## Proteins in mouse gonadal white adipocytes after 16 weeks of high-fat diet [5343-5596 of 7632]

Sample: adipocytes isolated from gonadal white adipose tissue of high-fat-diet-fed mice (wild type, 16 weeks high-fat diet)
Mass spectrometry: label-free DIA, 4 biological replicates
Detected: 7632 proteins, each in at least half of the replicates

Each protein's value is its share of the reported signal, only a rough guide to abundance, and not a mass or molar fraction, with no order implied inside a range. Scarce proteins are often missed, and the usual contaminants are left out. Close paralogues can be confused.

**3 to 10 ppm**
Predicted gene, 57857 (1500011B03Rik)
RIKEN cDNA 2310061I04 gene (2310061I04Rik)
RIKEN cDNA A430005L14 gene (A430005L14Rik)
Arylacetamide deacetylase (Aadac)
Phospholipid-transporting ATPase ABCA3 (Abca3)
ATP-binding cassette sub-family C member 5 (Abcc5)
ATP-binding cassette sub-family C member 9 (Abcc9)
ABI family member 3 binding protein (Abi3bp)
Active breakpoint cluster region-related protein (Abr)
ArfGAP with dual PH domains 1 (Adap1)
Arf-GAP with GTPase, ANK repeat and PH domain-containing protein 3 (Agap3)
Alpha-amylase 1 (Amy1)
Ankyrin-1 (Ank1)
Ankyrin repeat and KH domain containing 1 (Ankhd1)
Anthrax toxin receptor 1 (Antxr1)
AP-5 complex subunit sigma-1 (Ap5s1)
Arf-GAP with Rho-GAP domain, ANK repeat and PH domain-containing protein 3 (Arap3)
E3 ubiquitin-protein ligase ARIH2 (Arih2)
Arf-GAP with SH3 domain, ANK repeat and PH domain-containing protein 2 (Asap2)
Set1/Ash2 histone methyltransferase complex subunit ASH2 (Ash2l)
Beclin 1-associated autophagy-related key regulator (Atg14)
Phospholipid-transporting ATPase IH (Atp11a)
Cell death regulator Aven (Aven)
N-acetyllactosaminide beta-1,3-N-acetylglucosaminyltransferase 3 (B3gnt3)
Bcl2-associated agonist of cell death (Bad)
BCAS3 microtubule associated cell migration factor (Bcas3)
Apoptosis regulator Bcl-2 (Bcl2)
Complement C1s-1 subcomponent (C1s1)
Calcium/calmodulin-dependent protein kinase kinase 2 (Camkk2)
Histone-arginine methyltransferase CARM1 (Carm1)
Probable cysteine--tRNA ligase, mitochondrial (Cars2)
Girdin (Ccdc88a)
Cyclin-K (Ccnk)
Serine/threonine-protein kinase MRCK alpha (Cdc42bpa)
Parafibromin (Cdc73)
Cyclin-dependent kinase 1 (Cdk1)
Cyclin-dependent kinase 7 (Cdk7)
Cyclin-dependent kinase inhibitor 1B (Cdkn1b)
CDKN2A-interacting protein (Cdkn2aip)
CCAAT/enhancer-binding protein beta (Cebpb)
Coiled-coil-helix-coiled-coil-helix domain-containing protein 5 (Chchd5)
Protein CLEC16A (Clec16a)
Cytochrome c oxidase assembly factor 4 homolog, mitochondrial (COA4)
Cleavage stimulation factor subunit 2 tau variant (Cstf2t)
CST complex subunit CTC1 (Ctc1)
Spliceosome-associated protein CWC15 homolog (Cwc15)
Pre-mRNA-splicing factor CWC22 homolog (Cwc22)
Spliceosome-associated protein CWC27 homolog (Cwc27)
CXXC-type zinc finger protein 1 (Cxxc1)
Dachsous cadherin related 2 (Dchs2)
Dynactin subunit 5 (Dctn5)
dCTP pyrophosphatase 1 (Dctpp1)
DET1- and DDB1-associated protein 1 (Dda1)
Protein DENND6A (Dennd6a)
Deoxyhypusine synthase (Dhps)
ATP-dependent DNA/RNA helicase DHX36 (Dhx36)
DnaJ homolog subfamily A member 4 (Dnaja4)
DnaJ homolog subfamily C member 15 (Dnajc15)
Dipeptidyl peptidase 8 (Dpp8)
Dual serine/threonine and tyrosine protein kinase (Dstyk)
Dual specificity tyrosine-phosphorylation-regulated kinase 1A (Dyrk1a)
Nondiscriminating glutamyl-tRNA synthetase EARS2, mitochondrial (Ears2)
Transcription factor COE1 (Ebf1)
EEF1A lysine methyltransferase 2 (Eef1akmt2)
EH domain-binding protein 1 (Ehbp1)
Eukaryotic translation initiation factor 2D (Eif2d)
Very long chain fatty acid elongase 1 (Elovl1)
Elongator complex protein 4 (Elp4)
ER membrane protein complex subunit 9 (Emc9)
Ribosomal RNA small subunit methyltransferase NEP1 (Emg1)
EGF domain-specific O-linked N-acetylglucosamine transferase (Eogt)
GTPase Era, mitochondrial (Eral1)
Endoplasmic reticulum-Golgi intermediate compartment protein 2 (Ergic2)
Exosome complex component RRP4 (Exosc2)
Coagulation factor X (F10)
Fas apoptotic inhibitory molecule 1 (Faim)
Fibulin-2 (Fbln2)
F-box only protein 21 (Fbxo21)
L-fucose kinase (Fcsk)
FYVE, RhoGEF and PH domain-containing protein 2 (Fgd2)
Fibroblast growth factor 1 (Fgf1)
Forkhead box protein K1 (Foxk1)
Fibrous sheath-interacting protein 2 (Fsip2)
GDP-fucose protein O-fucosyltransferase 4 (Fut11)
UAP56-interacting factor (Fyttd1)
Guanylate-binding protein 5 (Gbp5)
Grancalcin (Gca)
G protein-regulated inducer of neurite outgrowth 3 (Gprin3)
General transcription factor 3C polypeptide 5 (Gtf3c5)
GTP-binding protein 8 (Gtpbp8)
Guanylate cyclase soluble subunit alpha-1 (Gucy1a1)
PTB domain-containing engulfment adapter protein 1 (Gulp1)
Histocompatibility 2, M region locus 3 (H2-M3)
HCLS1-associated protein X-1 (Hax1)
Hemoglobin subunit beta-H0 (Hbb-bh0)
Probable ATP-dependent DNA helicase HFM1 (Hfm1)
Protein HGH1 homolog (Hgh1)
Heterogeneous nuclear ribonucleoprotein H3 (Hnrnph3)
BLOC-2 complex member HPS6 (Hps6)
Interferon-related developmental regulator 1 (Ifrd1)
Intraflagellar transport protein 20 homolog (Ift20)
Insulin-like growth factor 1 (Igf1)
Inhibitor of nuclear factor kappa-B kinase subunit epsilon (Ikbke)
Interleukin-1 receptor accessory protein (Il1rap)
U3 small nucleolar ribonucleoprotein protein IMP4 (Imp4)
Inositol polyphosphate-4-phosphatase type I A (Inpp4a)
Integrator complex subunit 13 (IntS13)
Inositol-tetrakisphosphate 1-kinase (Itpk1)
JmjC domain-containing protein 8 (Jmjd8)
Kelch repeat and BTB domain-containing protein 11 (Kbtbd11)
Kinesin-like protein KIF18A (Kif18a)
RNA polymerase-associated protein LEO1 (Leo1)
DNA ligase 1 (Lig1)
Lysyl oxidase homolog 1 (Loxl1)
Volume-regulated anion channel subunit LRRC8C (Lrrc8c)
Large subunit GTPase 1 homolog (Lsg1)
Melanoma-associated antigen D1 (Maged2)
Mucosa-associated lymphoid tissue lymphoma translocation protein 1 homolog (Malt1)
Microtubule-associated protein 1B (Map1b)
Mini-chromosome maintenance complex-binding protein (Mcmbp)
Midasin (Mdn1)
Mediator of RNA polymerase II transcription subunit 11 (Med11)
E3 ubiquitin-protein ligase MIB1 (Mib1)
Misshapen-like kinase 1 (Mink1)
GATOR2 complex protein MIOS (Mios)
Molybdopterin synthase catalytic subunit (Mocs2)
Adenylyltransferase and sulfurtransferase MOCS3 (Mocs3)
Small ribosomal subunit protein uS2m (Mrps2)
DNA mismatch repair protein Msh6 (Msh6)
MSL complex subunit 3 (Msl3)
Macrophage-stimulating protein receptor (Mst1r)
Protein misato homolog 1 (Msto1)
Metastasis-associated protein MTA3 (Mta3)
N-alpha-acetyltransferase 20 (Naa20)
N-alpha-acetyltransferase 38, NatC auxiliary subunit (Naa38)
Asparaginyl-tRNA synthetase (Nars2)
Protein NATD1 (Natd1)
Condensin complex subunit 1 (Ncapd2)
Ncbp2 antisense 2 (head to head) (Ncbp2as2)
Nuclear distribution protein nudE-like 1 (Ndel1)
Nuclear factor of activated T-cells, cytoplasmic 1 (Nfatc1)
Nuclear factor 1 C-type (Nfic)
Nipped-B-like protein (Nipbl)
NLR family CARD domain-containing protein 4 (Nlrc4)
Nitric oxide-associated protein 1 (Noa1)
Nucleolar protein 11 (Nol11)
Neurogenic locus notch homolog protein 2 (Notch2)
Nucleoplasmin-3 (Npm3)
Neuropilin-1 (Nrp1)
Nuclear valosin-containing protein-like (Nvl)
NTF2-related export protein 2 (Nxt2)
2'-5'-oligoadenylate synthase-like protein 1 (Oasl1)
Protein kinase C and casein kinase II substrate protein 3 (Pacsin3)
Protein mono-ADP-ribosyltransferase PARP10 (Parp10)
Pericentriolar material 1 protein (Pcm1)
Protein RRP5 homolog (Pdcd11)
Peroxisomal ATPase PEX1 (Pex1)
Polyhomeotic-like protein 2 (Phc2)
Histone lysine demethylase PHF8 (Phf8)
PH-interacting protein (Phip)
Phosphoethanolamine/phosphocholine phosphatase (Phospho1)
Phosphatidylinositol 4,5-bisphosphate 3-kinase catalytic subunit delta isoform (Pik3cd)
Pirin (Pir)
1-phosphatidylinositol 4,5-bisphosphate phosphodiesterase eta-1 (Plch1)
RNA-binding protein PNO1 (Pno1)
DNA polymerase alpha subunit B (Pola2)
DNA polymerase delta catalytic subunit (Pold1)
Proteasome assembly chaperone 3 (Psmg3)
Receptor-type tyrosine-protein phosphatase O (Ptpro)
Pumilio homolog 1 (Pum1)
Pseudouridylate synthase 7 homolog (Pus7)
tRNA pseudouridine synthase-like 1 (Pusl1)
Periodic tryptophan protein 2 homolog (Pwp2)
Splicing factor C9orf78 homolog (Q3TQI7)
Uncharacterized protein C1orf50 homolog (Q5EBG8)
Glutamyl-tRNA(Gln) amidotransferase subunit A, mitochondrial (Qrsl1)
Ras-related C3 botulinum toxin substrate 3 (Rac3)
Rap guanine nucleotide exchange factor 2 (Rapgef2)
RNA binding protein fox-1 homolog 2 (Rbfox2)
Receptor expression-enhancing protein 4 (Reep4)
RAB11-binding protein RELCH (Relch)
Required for excision 1-B domain-containing protein (Rex1bd)
RNA exonuclease 4 (Rexo4)
Refilin-B (Rflnb)
Rho-related GTP-binding protein RhoQ (Rhoq)
E3 ubiquitin-protein ligase RING2 (Rnf2)
E3 ubiquitin-protein ligase BRE1B (Rnf40)
mRNA-capping enzyme (Rngtt)
Ribonuclease P protein subunit p30 (Rpp30)
Ribosomal protein S6 kinase delta-1 (Rps6kc1)
U3 small nucleolar RNA-interacting protein 2 (Rrp9)
Remodeling and spacing factor 1 (Rsf1)
Serine/threonine-protein kinase SBK2 (Sbk2)
Scavenger receptor class A member 5 (Scara5)
Secernin-2 (Scrn2)
Selenoprotein K (Selenok)
Selenoprotein P (Selenop)
SID1 transmembrane family member 2 (Sidt2)
Solute carrier family 12 member 6 (Slc12a6)
Mitochondrial glutathione transporter SLC25A40 (Slc25a40)
Equilibrative nucleoside transporter 3 (Slc29a3)
Zinc transporter 6 (Slc30a6)
Proton-coupled zinc antiporter SLC30A9, mitochondrial (Slc30a9)
High affinity copper uptake protein 1 (Slc31a1)
CMP-sialic acid transporter (Slc35a1)
Solute carrier family 35 member B1 (Slc35b1)
Large neutral amino acids transporter small subunit 1 (Slc7a5)
Guanine nucleotide exchange protein SMCR8 (Smcr8)
Nonsense-mediated mRNA decay factor SMG9 (Smg9)
Survival motor neuron protein (Smn1)
Acid sphingomyelinase-like phosphodiesterase 3b (Smpdl3b)
N-lysine methyltransferase SMYD2 (Smyd2)
Sorting nexin-15 (Snx15)
VPS10 domain-containing receptor SorCS1 (Sorcs1)
Transcription factor Sp1 (Sp1)
Protein phosphatase Slingshot homolog 3 (Ssh3)
Syntaxin-3 (Stx3)
Sushi, von Willebrand factor type A, EGF and pentraxin domain-containing protein 1 (Svep1)
Testis-expressed protein 2 (Tex2)
Dimethyladenosine transferase 1, mitochondrial (Tfb1m)
Mitochondrial import inner membrane translocase subunit Tim17-A (Timm17a)
Complex I assembly factor TIMMDC1, mitochondrial (Timmdc1)
Thymidine kinase 2, mitochondrial (Tk2)
Toll-like receptor 7 (Tlr7)
Translation machinery-associated protein 16 (Tma16)
Transmembrane protein 41A (Tmem41a)
Tumor necrosis factor receptor superfamily member 23 (Tnfrsf23)
TNFAIP3-interacting protein 1 (Tnip1)
Target of EGR1 protein 1 (Toe1)
Protein-tyrosine sulfotransferase 2 (Tpst2)
TRAF-type zinc finger domain-containing protein 1 (Trafd1)
Translocating chain-associated membrane protein 2 (Tram2)
CRKD-binding protein (Trem6l)
E3 ubiquitin-protein ligase TRIM21 (Trim21)
tRNA (adenine(58)-N(1))-methyltransferase non-catalytic subunit TRM6 (Trmt6)
Tetraspanin-13 (Tspan13)
Tetraspanin-6 (Tspan6)
Tetratricopeptide repeat protein 4 (Ttc4)
Alpha-tocopherol transfer protein-like (Ttpal)
Ubiquitin-associated domain-containing protein 1 (Ubac1)
Ubiquitin-conjugating enzyme E2 C (Ube2c)
Ubiquitin-protein ligase E3B (Ube3b)
Protein unc-119 homolog B (Unc119b)
Uridine phosphorylase 1 (Upp1)
Ubiquitin carboxyl-terminal hydrolase 46 (Usp46)
U3 small nucleolar RNA-associated protein 6 homolog (Utp6)
Valine--tRNA ligase, mitochondrial (Vars2)
von Hippel-Lindau disease tumor suppressor (Vhl)
Vacuolar protein sorting 13D (Vps13d)
WD repeat domain 36 (Wdr36)
WD repeat domain phosphoinositide-interacting protein 4 (Wdr45)
Protein yippee-like 5 (Ypel5)
Threonylcarbamoyl-AMP synthase (Yrdc)
Zinc finger MYND domain-containing protein 11 (Zmynd11)